**Dmel\CG8774, Aminopeptidase, Drosophila melanogaster**

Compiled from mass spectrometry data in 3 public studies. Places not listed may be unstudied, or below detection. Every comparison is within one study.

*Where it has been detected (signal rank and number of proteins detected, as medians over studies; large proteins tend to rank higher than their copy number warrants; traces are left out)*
prepupa  #1400 of 6900 (1 study)
larva  #1200 of 5100 (2 studies)

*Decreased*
P. entomophila infection (6 h) vs uninfected, in dissected guts of adult male Drosophila melanogaster: 2.2-fold (n=5)
P. entomophila infection (16 h) vs uninfected, in dissected guts of adult male Drosophila melanogaster: 3.7-fold (n=5)
P. entomophila infection (16 h) vs uninfected, in dissected guts of adult female Drosophila melanogaster: 4.9-fold (n=5)